## NACHT, LRR and PYD domains-containing protein 5 (Nlrp5) in Mus musculus

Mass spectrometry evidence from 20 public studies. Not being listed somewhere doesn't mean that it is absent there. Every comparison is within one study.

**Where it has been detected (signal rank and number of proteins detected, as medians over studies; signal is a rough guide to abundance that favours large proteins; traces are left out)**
- germinal vesicle oocytes: rank 4 of 3800 (2 studies, 1 to 6)
- mini-oocytes: rank 8 of 6000 (1 study)
- 8-cell embryo: rank 5 of 1900 (4 studies, 4 to 36)
- 2-cell embryo: rank 5 of 1800 (2 studies)
- 4-cell embryo: rank 5 of 1700 (4 studies, 4 to 44)
- 1-cell embryo: rank 6 of 2000 (2 studies, 5 to 6)
- metaphase II oocytes: rank 5 of 1600 (1 study)
- oocytes: rank 6 of 2000 (7 studies, 3 to 1700)
- full-grown oocytes: rank 8 of 3200 (2 studies, 3 to 12)
- morula: rank 13 of 2400 (4 studies, 5 to 46)
- oocytes and preimplantation embryos: rank 22 of 2600 (1 study)
- MII oocytes: rank 27 of 3800 (4 studies, 6 to 43)
- late 2-cell embryo: rank 42 of 5200 (2 studies, 32 to 51)
- late 1-cell embryo: rank 46 of 5200 (2 studies, 34 to 57)
- blastocyst: rank 67 of 3100 (4 studies, 8 to 250)
- ovary: rank 730 of 6900 (2 studies, 520 to 950)

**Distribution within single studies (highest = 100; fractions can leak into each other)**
- germinal vesicle oocytes 100, 8-cell embryo 99, metaphase II oocytes 98, 1-cell embryo 94, down to blastocyst 31
- 8-cell embryo 100, 4-cell embryo 83, MII oocytes 81, late 2-cell embryo 81, down to blastocyst 29

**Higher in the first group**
- postnatal day 5 vs day 2, in oocytes isolated from mouse ovaries: 30x (n=6)
- postnatal day 10 vs day 5, in oocytes isolated from mouse ovaries: 2.1x (n=6)
- postnatal day 15 vs day 10, in oocytes isolated from mouse ovaries: 1.6x (n=6)

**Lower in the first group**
- blastocyst vs full-grown oocyte, in blastocysts from C57BL/6J female x PWK/PhJ male mice, cultured in vitro from 8-cell embryos vs full-grown oocytes of C57BL/6J female mice: 36x (n=2)
- 4F mini-oocytes (day 21) vs in vivo fully grown oocytes, in oocyte-like cells (mini-oocytes) induced in culture from mouse embryonic stem cells vs fully grown oocytes collected from ovaries of mice: 4.4x (n=3)
- 8F mini-oocytes (day 21) vs in vivo fully grown oocytes, in oocyte-like cells (mini-oocytes) induced in culture from mouse embryonic stem cells vs fully grown oocytes collected from ovaries of mice: 2.9x (n=3)
- Tle6 homozygous knockout vs Tle6 heterozygous, in germinal vesicle oocytes of Tle6 mutant mice: 10x (n=3)

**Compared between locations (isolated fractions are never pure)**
- GFP-positive interneurons vs GFP-negative cells, both sham, in Mus musculus: 3.5x higher (n=6)